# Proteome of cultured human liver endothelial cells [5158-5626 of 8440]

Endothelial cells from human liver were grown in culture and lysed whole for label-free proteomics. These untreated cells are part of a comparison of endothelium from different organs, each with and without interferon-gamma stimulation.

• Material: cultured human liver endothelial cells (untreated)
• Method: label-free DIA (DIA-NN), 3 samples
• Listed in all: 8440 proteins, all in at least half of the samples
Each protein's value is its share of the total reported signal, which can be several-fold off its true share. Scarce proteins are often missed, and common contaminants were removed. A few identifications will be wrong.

rank	gene	description	amount (ppm)
5158	SLC30A9	Proton-coupled zinc antiporter SLC30A9, mitochondrial	10
5159	AKT2	RAC-beta serine/threonine-protein kinase	10
5160	OARD1	ADP-ribose glycohydrolase OARD1	10
5161	B4GAT1	Beta-1,4-glucuronyltransferase 1	10
5162	CDR2L	Cerebellar degeneration-related protein 2-like	10
5163	APH1A	Gamma-secretase subunit APH-1A	10
5164	DIPK2A	Divergent protein kinase domain 2A	10
5165	WDR55	WD repeat-containing protein 55	10
5166	ALKBH6	Probable RNA/DNA demethylase ALKBH6	10
5167	KDM2A	Lysine-specific demethylase 2A	10
5168	LTV1	Protein LTV1 homolog	10
5169	MEGF8	Multiple epidermal growth factor-like domains protein 8	10
5170	FIBP	Acidic fibroblast growth factor intracellular-binding protein	10
5171	PDE8A	High affinity cAMP-specific and IBMX-insensitive 3',5'-cyclic phosphodiesterase 8A	10
5172	UTP3	Something about silencing protein 10	10
5173	NT5C3B	7-methylguanosine phosphate-specific 5'-nucleotidase	10
5174	ATG16L1	Autophagy-related protein 16-1	10
5175	AGTPBP1	Cytosolic carboxypeptidase 1	10
5176	UNG	Uracil-DNA glycosylase	10
5177	TIMM29	Mitochondrial import inner membrane translocase subunit Tim29	10
5178	TSKU	Tsukushi	9.9
5179	ERCC5	DNA excision repair protein ERCC-5	9.9
5180	FBXO3	F-box only protein 3	9.9
5181	CTSS	Cathepsin S	9.9
5182	ALDH1L2	Mitochondrial 10-formyltetrahydrofolate dehydrogenase	9.9
5183	TARS2	Threonine--tRNA ligase, mitochondrial	9.9
5184	EARS2	Nondiscriminating glutamyl-tRNA synthetase EARS2, mitochondrial	9.9
5185	SHMT1	Serine hydroxymethyltransferase, cytosolic	9.9
5186	WTAP	Pre-mRNA-splicing regulator WTAP	9.9
5187	TTC27	Tetratricopeptide repeat protein 27	9.9
5188	NAA16	N-alpha-acetyltransferase 16, NatA auxiliary subunit	9.9
5189	DPH5	Diphthine methyl ester synthase	9.9
5190	PSMB10	Proteasome subunit beta type-10	9.9
5191	FAM234A	Protein FAM234A	9.9
5192	TACC2	Transforming acidic coiled-coil-containing protein 2	9.9
5193	RMND5A	E3 ubiquitin-protein transferase RMND5A	9.9
5194	RCE1	CAAX prenyl protease 2	9.9
5195	STK4	Serine/threonine-protein kinase 4	9.9
5196	USP40	Ubiquitin carboxyl-terminal hydrolase 40	9.9
5197	GTF3C3	General transcription factor 3C polypeptide 3	9.8
5198	ERG28	Ergosterol biosynthetic protein 28 homolog	9.8
5199	ATRX	Transcriptional regulator ATRX	9.8
5200	INTS7	Integrator complex subunit 7	9.8
5201	MEGF6	Multiple epidermal growth factor-like domains protein 6	9.8
5202	MGRN1	E3 ubiquitin-protein ligase MGRN1	9.8
5203	DDX41	Probable ATP-dependent RNA helicase DDX41	9.8
5204	BBX	HMG box transcription factor BBX	9.8
5205	MRPL32	Large ribosomal subunit protein bL32m	9.8
5206	PLEKHF1	Pleckstrin homology domain-containing family F member 1	9.8
5207	MAX	Protein max	9.8
5208	PRCC	Proline-rich protein PRCC	9.8
5209	CA2	Carbonic anhydrase 2	9.8
5210	CAPN7	Calpain-7	9.8
5211	ITPKB	Inositol-trisphosphate 3-kinase B	9.7
5212	PTEN	Phosphatidylinositol 3,4,5-trisphosphate 3-phosphatase and dual-specificity protein phosphatase PTEN	9.7
5213	SBF1	Myotubularin-related protein 5	9.7
5214	IGF1R	Insulin-like growth factor 1 receptor	9.7
5215	NDE1	Nuclear distribution protein nudE homolog 1	9.7
5216	DHRSX	Polyprenol dehydrogenase	9.7
5217	DDX31	ATP-dependent DNA helicase DDX31	9.7
5218	CTDSP1	Carboxy-terminal domain RNA polymerase II polypeptide A small phosphatase 1	9.7
5219	TTC14	Tetratricopeptide repeat protein 14	9.7
5220	SURF1	Surfeit locus protein 1	9.7
5221	MFSD5	Molybdate-anion transporter	9.7
5222	TANK	TRAF family member-associated NF-kappa-B activator	9.7
5223	LIG1	DNA ligase 1	9.7
5224	PLD2	Phospholipase D2	9.7
5225	GCFC2	Intron Large complex component GCFC2	9.7
5226	KRI1	Protein KRI1 homolog	9.7
5227	FCF1	rRNA-processing protein FCF1 homolog	9.7
5228	DNAJC17	DnaJ homolog subfamily C member 17	9.7
5229	INTS14	Integrator complex subunit 14	9.7
5230	MTIF3	Translation initiation factor IF-3, mitochondrial	9.7
5231	ZBTB8OS	Protein archease	9.6
5232	TMEM41B	Transmembrane protein 41B	9.6
5233	AGPAT1	1-acyl-sn-glycerol-3-phosphate acyltransferase alpha	9.6
5234	APPL2	DCC-interacting protein 13-beta	9.6
5235	WDR46	WD repeat-containing protein 46	9.6
5236	NAP1L5	Nucleosome assembly protein 1-like 5	9.6
5237	DDX28	Probable ATP-dependent RNA helicase DDX28	9.6
5238	CRIPT	Cysteine-rich PDZ-binding protein	9.6
5239	FNBP4	Formin-binding protein 4	9.6
5240	MTFP1	Mitochondrial fission process protein 1	9.6
5241	ISCA2	Iron-sulfur cluster assembly 2 homolog, mitochondrial	9.6
5242	PARP9	Protein mono-ADP-ribosyltransferase PARP9	9.6
5243	CDK6	Cyclin-dependent kinase 6	9.6
5244	CYLD	Ubiquitin carboxyl-terminal hydrolase CYLD	9.6
5245	MCUB	Calcium uniporter regulatory subunit MCUb, mitochondrial	9.6
5246	IFRD2	Interferon-related developmental regulator 2	9.6
5247	DYM	Dymeclin	9.6
5248	PIK3C2B	Phosphatidylinositol 4-phosphate 3-kinase C2 domain-containing subunit beta	9.6
5249	MIOS	GATOR2 complex protein MIOS	9.6
5250	RRP7A	Ribosomal RNA-processing protein 7 homolog A	9.6
5251	EFR3A	Protein EFR3 homolog A	9.6
5252	SERPINF1	Pigment epithelium-derived factor	9.6
5253	E2F4	Transcription factor E2F4	9.6
5254	ZC2HC1A	Zinc finger C2HC domain-containing protein 1A	9.6
5255	RTN4IP1	NAD(P)H oxidoreductase RTN4IP1, mitochondrial	9.5
5256	C2orf76	UPF0538 protein C2orf76	9.5
5257	UBR7	Putative E3 ubiquitin-protein ligase UBR7	9.5
5258	MAP3K11	Mitogen-activated protein kinase kinase kinase 11	9.5
5259	CCM2L	Cerebral cavernous malformations 2 protein-like	9.5
5260	RBPMS2/RBPMS	RNA-binding protein with multiple splicing 2	9.5
5261	CHD1	Chromodomain-helicase-DNA-binding protein 1	9.5
5262	DENND3	DENN domain-containing protein 3	9.5
5263	NBN	Nibrin	9.5
5264	SMARCAD1	SWI/SNF-related matrix-associated actin-dependent regulator of chromatin subfamily A containing DEAD/H box 1	9.5
5265	FTSJ1	tRNA (cytidine(32)/guanosine(34)-2'-O)-methyltransferase	9.5
5266	TMEM231	Transmembrane protein 231	9.5
5267	POLR1B	DNA-directed RNA polymerase I subunit RPA2	9.5
5268	MLLT1	Protein ENL	9.5
5269	WDTC1	WD and tetratricopeptide repeats protein 1	9.5
5270	ZNF148	Zinc finger protein 148	9.5
5271	PDZD11	PDZ domain-containing protein 11	9.5
5272	ZMIZ1	Zinc finger MIZ domain-containing protein 1	9.5
5273	DUSP22	Dual specificity protein phosphatase 22	9.5
5274	GPCPD1	Glycerophosphocholine phosphodiesterase GPCPD1	9.5
5275	NMNAT1	Nicotinamide/nicotinic acid mononucleotide adenylyltransferase 1	9.5
5276	RAI1	Retinoic acid-induced protein 1	9.5
5277	ACYP2	Acylphosphatase-2	9.5
5278	NAAA	N-acylethanolamine-hydrolyzing acid amidase	9.5
5279	SRXN1	Sulfiredoxin-1	9.4
5280	UBE2F	NEDD8-conjugating enzyme UBE2F	9.4
5281	RASAL2	Ras GTPase-activating protein nGAP	9.4
5282	SECTM1	Secreted and transmembrane protein 1	9.4
5283	DTX3L	E3 ubiquitin-protein ligase DTX3L	9.4
5284	BPHL	Serine hydrolase BPHL	9.4
5285	RCC1L	RCC1-like G exchanging factor-like protein	9.4
5286	NUB1	NEDD8 ultimate buster 1	9.4
5287	LIPG	Endothelial lipase	9.4
5288	KRIT1	Krev interaction trapped protein 1	9.4
5289	MTPAP	Poly(A) RNA polymerase, mitochondrial	9.4
5290	PLCD3	1-phosphatidylinositol 4,5-bisphosphate phosphodiesterase delta-3	9.4
5291	HAUS4	HAUS augmin-like complex subunit 4	9.4
5292	SLC2A6	Solute carrier family 2, facilitated glucose transporter member 6	9.4
5293	FHIP2B	FHF complex subunit HOOK-interacting protein 2B	9.4
5294	DDX51	ATP-dependent RNA helicase DDX51	9.4
5295	FRMD4A	FERM domain-containing protein 4A	9.4
5296	ERI1	3'-5' exoribonuclease 1	9.4
5297	TAPBPL	Tapasin-related protein	9.3
5298	ZFP36L2	mRNA decay activator protein ZFP36L2	9.3
5299	TRIM16	Tripartite motif-containing protein 16	9.3
5300	CRADD	Death domain-containing protein CRADD	9.3
5301	CCDC88A	Girdin	9.3
5302	POLD1	DNA polymerase delta catalytic subunit	9.3
5303	PRKD1	Serine/threonine-protein kinase D1	9.3
5304	RGS3	Regulator of G-protein signaling 3	9.3
5305	AHCTF1	Protein ELYS	9.3
5306	FOXP1	Forkhead box protein P1	9.3
5307	SACS	Sacsin	9.3
5308	LENG8	Leukocyte receptor cluster member 8	9.3
5309	USP11	Ubiquitin carboxyl-terminal hydrolase 11	9.3
5310	SH2B1	SH2B adapter protein 1	9.3
5311	ARIH2	E3 ubiquitin-protein ligase ARIH2	9.3
5312	SUGP1	SURP and G-patch domain-containing protein 1	9.3
5313	POLR2K	DNA-directed RNA polymerases I, II, and III subunit RPABC4	9.3
5314	CC2D1B	Coiled-coil and C2 domain-containing protein 1B	9.3
5315	SLC39A11	Zinc transporter ZIP11	9.3
5316	DHFR	Dihydrofolate reductase	9.3
5317	B4GALT5	Beta-1,4-galactosyltransferase 5	9.3
5318	NDUFAF5	Arginine-hydroxylase NDUFAF5, mitochondrial	9.3
5319	PTPRG	Receptor-type tyrosine-protein phosphatase gamma	9.2
5320	CYP2S1	Cytochrome P450 2S1	9.2
5321	RSPRY1	RING finger and SPRY domain-containing protein 1	9.2
5322	TYMP	Thymidine phosphorylase	9.2
5323	PHF23	PHD finger protein 23	9.2
5324	C5orf22	UPF0489 protein C5orf22	9.2
5325	TIMP2	Metalloproteinase inhibitor 2	9.2
5326	KXD1	KxDL motif-containing protein 1	9.2
5327	ABCG2	Broad substrate specificity ATP-binding cassette transporter ABCG2	9.2
5328	SBNO1	Protein strawberry notch homolog 1	9.2
5329	PKP4	Plakophilin-4	9.2
5330	ADAMTS18	A disintegrin and metalloproteinase with thrombospondin motifs 18	9.2
5331	HLTF	Helicase-like transcription factor	9.2
5332	IFT22	Intraflagellar transport protein 22 homolog	9.2
5333	TNFRSF10D	Tumor necrosis factor receptor superfamily member 10D	9.2
5334	INTS12	Integrator complex subunit 12	9.2
5335	LZTR1	Leucine-zipper-like transcriptional regulator 1	9.2
5336	CERS5	Ceramide synthase 5	9.2
5337	ALG3	Dol-P-Man:Man(5)GlcNAc(2)-PP-Dol alpha-1,3-mannosyltransferase	9.2
5338	RNF149	E3 ubiquitin-protein ligase RNF149	9.2
5339	PDE4D	3',5'-cyclic-AMP phosphodiesterase 4D	9.2
5340	ZNHIT2	Zinc finger HIT domain-containing protein 2	9.2
5341	RPS6KA4	Ribosomal protein S6 kinase alpha-4	9.1
5342	STEEP1	STING ER exit protein	9.1
5343	KANK1	KN motif and ankyrin repeat domain-containing protein 1	9.1
5344	DDX49	Probable ATP-dependent RNA helicase DDX49	9.1
5345	GIPC2	PDZ domain-containing protein GIPC2	9.1
5346	CCNDBP1	Cyclin-D1-binding protein 1	9.1
5347	ZNF687	Zinc finger protein 687	9.1
5348	ARL15	ADP-ribosylation factor-like protein 15	9.1
5349	MRPL33	Large ribosomal subunit protein bL33m	9.1
5350	ATP13A3	Polyamine-transporting ATPase 13A3	9.1
5351	COQ6	Ubiquinone biosynthesis monooxygenase COQ6, mitochondrial	9.1
5352	SAMD1	Sterile alpha motif domain-containing protein 1	9.1
5353	RSL24D1	Probable ribosome biogenesis protein RLP24	9
5354	SLC7A6	Y+L amino acid transporter 2	9
5355	GFOD2	Glucose-fructose oxidoreductase domain-containing protein 2	9
5356	CTU1	Cytoplasmic tRNA 2-thiolation protein 1	9
5357	CRLF3	Cytokine receptor-like factor 3	9
5358	WDR81	WD repeat-containing protein 81	9
5359	EFNB2	Ephrin-B2	9
5360	NHLRC3	NHL repeat-containing protein 3	9
5361	FGD4	FYVE, RhoGEF and PH domain-containing protein 4	9
5362	LRATD2	Protein LRATD2	9
5363	UXT	Protein UXT	9
5364	RREB1	Ras-responsive element-binding protein 1	9
5365	UBP1	Upstream-binding protein 1	9
5366	RPP14	Ribonuclease P protein subunit p14	9
5367	TRAFD1	TRAF-type zinc finger domain-containing protein 1	9
5368	EIF4EBP2	Eukaryotic translation initiation factor 4E-binding protein 2	9
5369	CHST12	Carbohydrate sulfotransferase 12	9
5370	GNG2	Guanine nucleotide-binding protein G(I)/G(S)/G(O) subunit gamma-2	9
5371	TMEM9	Proton-transporting V-type ATPase complex assembly regulator TMEM9	9
5372	PFKFB3	6-phosphofructo-2-kinase/fructose-2,6-bisphosphatase 3	9
5373	ITPKC	Inositol-trisphosphate 3-kinase C	9
5374	TSEN15	tRNA-splicing endonuclease subunit Sen15	8.9
5375	TCTN3	Tectonic-3	8.9
5376	INPP4A	Inositol polyphosphate-4-phosphatase type I A	8.9
5377	SNX11	Sorting nexin-11	8.9
5378	SEPTIN5	Septin-5	8.9
5379	CLP1	Polyribonucleotide 5'-hydroxyl-kinase Clp1	8.9
5380	EHMT1	Histone-lysine N-methyltransferase EHMT1	8.9
5381	FSD1	Fibronectin type III and SPRY domain-containing protein 1	8.9
5382	USP27X/USP22	Ubiquitin carboxyl-terminal hydrolase 27	8.9
5383	TRIM65	E3 ubiquitin-protein ligase TRIM65	8.9
5384	PHACTR4	Phosphatase and actin regulator 4	8.9
5385	GTF2H2/GTF2H2C	General transcription factor IIH subunit 2	8.9
5386	IPO13	Importin-13	8.9
5387	TARBP2	RISC-loading complex subunit TARBP2	8.9
5388	TRAPPC9	Trafficking protein particle complex subunit 9	8.9
5389	LRRC1	Leucine-rich repeat-containing protein 1	8.9
5390	TMEM44	Transmembrane protein 44	8.9
5391	TMEM209	Transmembrane protein 209	8.9
5392	SSNA1	Microtubule nucleation factor SSNA1	8.9
5393	DCAF16	DDB1- and CUL4-associated factor 16	8.8
5394	GCC2	GRIP and coiled-coil domain-containing protein 2	8.8
5395	C6orf47	Uncharacterized protein C6orf47	8.8
5396	RPAP1	RNA polymerase II-associated protein 1	8.8
5397	CREG1	Protein CREG1	8.8
5398	PRORP	Mitochondrial ribonuclease P catalytic subunit	8.8
5399	ARAF	Serine/threonine-protein kinase A-Raf	8.8
5400	KLHL5	Kelch-like protein 5	8.8
5401	MLXIP	MLX-interacting protein	8.8
5402	SLC25A52/SLC25A51	Mitochondrial nicotinamide adenine dinucleotide transporter SLC25A52	8.8
5403	ANTXR2	Anthrax toxin receptor 2	8.8
5404	DVL2	Segment polarity protein dishevelled homolog DVL-2	8.8
5405	TSPAN4	Tetraspanin-4	8.8
5406	MED10	Mediator of RNA polymerase II transcription subunit 10	8.8
5407	DOK1	Docking protein 1	8.8
5408	MIER1	Mesoderm induction early response protein 1	8.8
5409	RBM15B	Putative RNA-binding protein 15B	8.8
5410	JAG1	Protein jagged-1	8.8
5411	UBR2	E3 ubiquitin-protein ligase UBR2	8.8
5412	RFC1	Replication factor C subunit 1	8.8
5413	TAF7	Transcription initiation factor TFIID subunit 7	8.8
5414	SMARCD1	SWI/SNF-related matrix-associated actin-dependent regulator of chromatin subfamily D member 1	8.8
5415	RIMOC1	RAB7A-interacting MON1-CCZ1 complex subunit 1	8.8
5416	PRKD3	Serine/threonine-protein kinase D3	8.8
5417	SLC4A7	Sodium bicarbonate cotransporter 3	8.8
5418	RPS19BP1	Active regulator of SIRT1	8.7
5419	ZFP91	E3 ubiquitin-protein ligase ZFP91	8.7
5420	POLR1E	DNA-directed RNA polymerase I subunit RPA49	8.7
5421	CMSS1	Protein CMSS1	8.7
5422	TSC22D2	TSC22 domain family protein 2	8.7
5423	BCKDHB	2-oxoisovalerate dehydrogenase subunit beta, mitochondrial	8.7
5424	CEMIP	Cell migration-inducing and hyaluronan-binding protein	8.7
5425	WARS2	Tryptophan--tRNA ligase, mitochondrial	8.7
5426	VWA1	von Willebrand factor A domain-containing protein 1	8.7
5427	SULT1C4	Sulfotransferase 1C4	8.7
5428	SLC4A2	Anion exchange protein 2	8.7
5429	WDR45	WD repeat domain phosphoinositide-interacting protein 4	8.7
5430	FRMD5	FERM domain-containing protein 5	8.7
5431	ATN1	Atrophin-1	8.7
5432	ELK3	ETS domain-containing protein Elk-3	8.7
5433	TASOR	Protein TASOR	8.6
5434	BMP6	Bone morphogenetic protein 6	8.6
5435	MTA3	Metastasis-associated protein MTA3	8.6
5436	XPO6	Exportin-6	8.6
5437	PTP4A2	Protein tyrosine phosphatase type IVA 2	8.6
5438	ARFRP1	ADP-ribosylation factor-related protein 1	8.6
5439	CNNM3	Metal transporter CNNM3	8.6
5440	DAAM1	Disheveled-associated activator of morphogenesis 1	8.6
5441	PLA2G4C	Cytosolic phospholipase A2 gamma	8.6
5442	ACSS1	Acetyl-coenzyme A synthetase 2-like, mitochondrial	8.6
5443	RAB24	Ras-related protein Rab-24	8.6
5444	ASPM	Abnormal spindle-like microcephaly-associated protein	8.6
5445	GGA2	ADP-ribosylation factor-binding protein GGA2	8.6
5446	UNC13D	Protein unc-13 homolog D	8.6
5447	MSANTD2	Myb/SANT-like DNA-binding domain-containing protein 2	8.6
5448	PI4KB	Phosphatidylinositol 4-kinase beta	8.6
5449	ST6GAL1	Beta-galactoside alpha-2,6-sialyltransferase 1	8.6
5450	TMEM163	Transmembrane protein 163	8.6
5451	WDR54	WD repeat-containing protein 54	8.6
5452	FOXRED1	FAD-dependent oxidoreductase domain-containing protein 1	8.6
5453	URI1	Unconventional prefoldin RPB5 interactor 1	8.6
5454	RNASET2	Ribonuclease T2	8.6
5455	ERCC3	General transcription and DNA repair factor IIH helicase/translocase subunit XPB	8.6
5456	CTU2	Cytoplasmic tRNA 2-thiolation protein 2	8.6
5457	GBP4	Guanylate-binding protein 4	8.6
5458	KDELR1	ER lumen protein-retaining receptor 1	8.6
5459	TRABD	TraB domain-containing protein	8.6
5460	MED14	Mediator of RNA polymerase II transcription subunit 14	8.6
5461	MLF2	Myeloid leukemia factor 2	8.5
5462	ZDHHC3	Palmitoyltransferase ZDHHC3	8.5
5463	THUMPD3	tRNA (guanine(6)-N(2))-methyltransferase THUMP3	8.5
5464	CASKIN2	Caskin-2	8.5
5465	MFN1	Mitofusin-1	8.5
5466	TMEM132A	Transmembrane protein 132A	8.5
5467	ZCCHC17	Zinc finger CCHC domain-containing protein 17	8.5
5468	TSEN34	tRNA-splicing endonuclease subunit Sen34	8.5
5469	EPS8L2	Epidermal growth factor receptor kinase substrate 8-like protein 2	8.5
5470	SNX19	Sorting nexin-19	8.5
5471	KCNAB2	Voltage-gated potassium channel subunit beta-2	8.5
5472	C3	Complement C3	8.5
5473	CCDC137	Coiled-coil domain-containing protein 137	8.5
5474	ZCCHC3	Zinc finger CCHC domain-containing protein 3	8.5
5475	TMEM160	Transmembrane protein 160	8.5
5476	ADARB1	Double-stranded RNA-specific editase 1	8.5
5477	DCAF5	DDB1- and CUL4-associated factor 5	8.5
5478	SFSWAP	Splicing factor, suppressor of white-apricot homolog	8.5
5479	POLR3F	DNA-directed RNA polymerase III subunit RPC6	8.5
5480	GATC	Glutamyl-tRNA(Gln) amidotransferase subunit C, mitochondrial	8.5
5481	PHLDA2	Pleckstrin homology-like domain family A member 2	8.5
5482	THTPA	Thiamine-triphosphatase	8.5
5483	SH3TC1	SH3 domain and tetratricopeptide repeat-containing protein 1	8.4
5484	TMA16	Translation machinery-associated protein 16	8.4
5485	C19orf12	Protein C19orf12	8.4
5486	FAM210B	Protein FAM210B, mitochondrial	8.4
5487	DNLZ	DNL-type zinc finger protein	8.4
5488	SMG5	Nonsense-mediated mRNA decay factor SMG5	8.4
5489	EPHX4	Epoxide hydrolase 4	8.4
5490	CDKAL1	Threonylcarbamoyladenosine tRNA methylthiotransferase	8.4
5491	RSF1	Remodeling and spacing factor 1	8.4
5492	CAMSAP1	Calmodulin-regulated spectrin-associated protein 1	8.4
5493	ESM1	Endothelial cell-specific molecule 1	8.4
5494	POLG2	DNA polymerase subunit gamma-2	8.4
5495	UPF3B	Regulator of nonsense transcripts 3B	8.4
5496	SUSD5	Sushi domain-containing protein 5	8.4
5497	PHACTR2	Phosphatase and actin regulator 2	8.4
5498	CCDC127	Coiled-coil domain-containing protein 127	8.4
5499	MTMR14	Phosphatidylinositol-3,5-bisphosphate 3-phosphatase MTMR14	8.4
5500	IFT122	Intraflagellar transport protein 122 homolog	8.4
5501	DNTTIP1	Deoxynucleotidyltransferase terminal-interacting protein 1	8.4
5502	NCOA3	Nuclear receptor coactivator 3	8.4
5503	TDRKH	Tudor and KH domain-containing protein	8.4
5504	FAM124B	Protein FAM124B	8.4
5505	RALBP1	RalA-binding protein 1	8.4
5506	MTMR1	Phosphatidylinositol-3-phosphate phosphatase MTMR1	8.4
5507	ARHGAP10	Rho GTPase-activating protein 10	8.4
5508	URB2	Unhealthy ribosome biogenesis protein 2 homolog	8.4
5509	PRPF39	Pre-mRNA-processing factor 39	8.4
5510	GPATCH8	G patch domain-containing protein 8	8.4
5511	RHBDD2	Rhomboid domain-containing protein 2	8.4
5512	ITPR1	Inositol 1,4,5-trisphosphate-gated calcium channel ITPR1	8.3
5513	PPP2R5B	Serine/threonine-protein phosphatase 2A 56 kDa regulatory subunit beta isoform	8.3
5514	PCMTD1	Protein-L-isoaspartate O-methyltransferase domain-containing protein 1	8.3
5515	DKK1	Dickkopf-related protein 1	8.3
5516	LRWD1	Leucine-rich repeat and WD repeat-containing protein 1	8.3
5517	P4HTM	Transmembrane prolyl 4-hydroxylase	8.3
5518	MARK3	MAP/microtubule affinity-regulating kinase 3	8.3
5519	PLVAP	Plasmalemma vesicle-associated protein	8.3
5520	CTSF	Cathepsin F	8.3
5521	WDR45B	WD repeat domain phosphoinositide-interacting protein 3	8.3
5522	GDAP2	Ganglioside-induced differentiation-associated protein 2	8.3
5523	MLH1	DNA mismatch repair protein Mlh1	8.3
5524	ARFIP2	Arfaptin-2	8.3
5525	PLCD1	1-phosphatidylinositol 4,5-bisphosphate phosphodiesterase delta-1	8.3
5526	PKD2	Polycystin-2	8.3
5527	ARL10	ADP-ribosylation factor-like protein 10	8.3
5528	UQCC1	Ubiquinol-cytochrome c reductase complex assembly factor 1	8.3
5529	TUBA8	Tubulin alpha-8 chain	8.3
5530	ATP11A	Phospholipid-transporting ATPase IH	8.3
5531	TFB2M	Dimethyladenosine transferase 2, mitochondrial	8.3
5532	PNPLA8	Calcium-independent phospholipase A2-gamma	8.2
5533	EHMT2	Histone-lysine N-methyltransferase EHMT2	8.2
5534	LAMA3	Laminin subunit alpha-3	8.2
5535	STK11	Serine/threonine-protein kinase STK11	8.2
5536	DENND11	DENN domain-containing protein 11	8.2
5537	MAP3K7	Mitogen-activated protein kinase kinase kinase 7	8.2
5538	SLC30A6	Zinc transporter 6	8.2
5539	RASSF2	Ras association domain-containing protein 2	8.2
5540	PLEKHG2	Pleckstrin homology domain-containing family G member 2	8.2
5541	CWC22	Pre-mRNA-splicing factor CWC22 homolog	8.2
5542	CCM2	Cerebral cavernous malformations 2 protein	8.2
5543	TBC1D8	TBC1 domain family member 8	8.2
5544	RUFY3	Protein RUFY3	8.2
5545	CBR4	3-oxoacyl-[acyl-carrier-protein] reductase	8.2
5546	TBC1D20	TBC1 domain family member 20	8.2
5547	OSBPL6	Oxysterol-binding protein-related protein 6	8.2
5548	PHRF1	PHD and RING finger domain-containing protein 1	8.2
5549	JUN	Transcription factor Jun	8.2
5550	MGAT5	Alpha-1,6-mannosylglycoprotein 6-beta-N-acetylglucosaminyltransferase A	8.2
5551	NUS1	Dehydrodolichyl diphosphate synthase complex subunit NUS1	8.1
5552	TIMM21	Mitochondrial import inner membrane translocase subunit Tim21	8.1
5553	NCKIPSD	NCK-interacting protein with SH3 domain	8.1
5554	FAM168A	Protein FAM168A	8.1
5555	GPRC5B	G-protein coupled receptor family C group 5 member B	8.1
5556	FCSK	L-fucose kinase	8.1
5557	POTEKP	Putative beta-actin-like protein 3	8.1
5558	RFX1	MHC class II regulatory factor RFX1	8.1
5559	HEXIM1	Protein HEXIM1	8.1
5560	HSCB	Iron-sulfur cluster co-chaperone protein HscB	8.1
5561	TNRC6B	Trinucleotide repeat-containing gene 6B protein	8.1
5562	TTBK1	Tau-tubulin kinase 1	8.1
5563	ZMYM3	Zinc finger MYM-type protein 3	8.1
5564	CDKN2C	Cyclin-dependent kinase 4 inhibitor C	8.1
5565	BRAT1	Integrator complex assembly factor BRAT1	8.1
5566	GALNT10	Polypeptide N-acetylgalactosaminyltransferase 10	8.1
5567	C2CD5	C2 domain-containing protein 5	8.1
5568	IFT25	Intraflagellar transport protein 25 homolog	8.1
5569	BCAR3	Breast cancer anti-estrogen resistance protein 3	8.1
5570	TGFB2	Transforming growth factor beta-2 proprotein	8.1
5571	LDB2	LIM domain-binding protein 2	8.1
5572	ZFAND2B	AN1-type zinc finger protein 2B	8.1
5573	TAB2	TGF-beta-activated kinase 1 and MAP3K7-binding protein 2	8
5574	PTPN2	Tyrosine-protein phosphatase non-receptor type 2	8
5575	BCL9L	B-cell CLL/lymphoma 9-like protein	8
5576	SUFU	Suppressor of fused homolog	8
5577	GEMIN6	Gem-associated protein 6	8
5578	RWDD1	RWD domain-containing protein 1	8
5579	RNASEH2A	Ribonuclease H2 subunit A	8
5580	HIRA	Protein HIRA	8
5581	CUX1	Homeobox protein cut-like 1	8
5582	TMLHE	Trimethyllysine dioxygenase, mitochondrial	8
5583	BUD13	BUD13 homolog	8
5584	METTL14	N(6)-adenosine-methyltransferase non-catalytic subunit METTL14	8
5585	ZNFX1	NFX1-type zinc finger-containing protein 1	8
5586	SEMA3A	Semaphorin-3A	8
5587	SCRN2	Secernin-2	8
5588	BCL3	B-cell lymphoma 3 protein	8
5589	ARLN	Sarcoplasmic/endoplasmic reticulum calcium ATPase regulator ARLN	8
5590	TIMM17B	Mitochondrial import inner membrane translocase subunit Tim17-B	8
5591	BSDC1	BSD domain-containing protein 1	8
5592	CD34	Hematopoietic progenitor cell antigen CD34	8
5593	HECTD4	Probable E3 ubiquitin-protein ligase HECTD4	8
5594	ELL	RNA polymerase II elongation factor ELL	8
5595	NOTCH2	Neurogenic locus notch homolog protein 2	7.9
5596	FCHSD2	F-BAR and double SH3 domains protein 2	7.9
5597	ANKMY2	Ankyrin repeat and MYND domain-containing protein 2	7.9
5598	ERAL1	GTPase Era, mitochondrial	7.9
5599	GSTA5	Glutathione S-transferase A5	7.9
5600	ANAPC16	Anaphase-promoting complex subunit 16	7.9
5601	ZFYVE21	Zinc finger FYVE domain-containing protein 21	7.9
5602	POMGNT1	Protein O-linked-mannose beta-1,2-N-acetylglucosaminyltransferase 1	7.9
5603	ZSWIM8	Zinc finger SWIM domain-containing protein 8	7.9
5604	PGS1	CDP-diacylglycerol--glycerol-3-phosphate 3-phosphatidyltransferase, mitochondrial	7.9
5605	ELP4	Elongator complex protein 4	7.9
5606	ANGPTL2	Angiopoietin-related protein 2	7.9
5607	ELOA	Elongin-A	7.9
5608	INIP	SOSS complex subunit C	7.9
5609	INTS6L/INTS6	Integrator complex subunit 6-like	7.9
5610	CD58	Lymphocyte function-associated antigen 3	7.9
5611	RBM6	RNA-binding protein 6	7.9
5612	MLST8	Target of rapamycin complex subunit LST8	7.9
5613	LRIF1	Ligand-dependent nuclear receptor-interacting factor 1	7.8
5614	RNF167	E3 ubiquitin-protein ligase RNF167	7.8
5615	ORMDL2	ORM1-like protein 2	7.8
5616	CTNNBIP1	Beta-catenin-interacting protein 1	7.8
5617	CHPT1	Cholinephosphotransferase 1	7.8
5618	SSH2	Protein phosphatase Slingshot homolog 2	7.8
5619	LPIN1	Phosphatidate phosphatase LPIN1	7.8
5620	ASAP3	Arf-GAP with SH3 domain, ANK repeat and PH domain-containing protein 3	7.8
5621	SNX15	Sorting nexin-15	7.8
5622	ATPAF1	ATP synthase mitochondrial F1 complex assembly factor 1	7.8
5623	NFXL1	NF-X1-type zinc finger protein NFXL1	7.8
5624	PIKFYVE	1-phosphatidylinositol 3-phosphate 5-kinase	7.7
5625	IRF2BPL	Probable E3 ubiquitin-protein ligase IRF2BPL	7.7
5626	GPX7	Glutathione peroxidase 7	7.7